== Pleurotus ostreatus PLEOSDRAFT_172616 (Alcohol oxidase) ==

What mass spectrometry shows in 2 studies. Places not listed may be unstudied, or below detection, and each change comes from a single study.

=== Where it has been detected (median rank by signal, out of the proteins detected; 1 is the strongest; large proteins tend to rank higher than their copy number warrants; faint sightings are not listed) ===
• cultured cells [no. 1400 of 3500 (2 studies, 1100 to 1600)]

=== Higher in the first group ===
• xylose only vs glucose only as carbon source — Pleurotus ostreatus mycelium grown in submerged culture — 3x (n=2)
• 30% glucose/70% xylose vs glucose only as carbon source — Pleurotus ostreatus mycelium grown in submerged culture — 1.6x (n=2)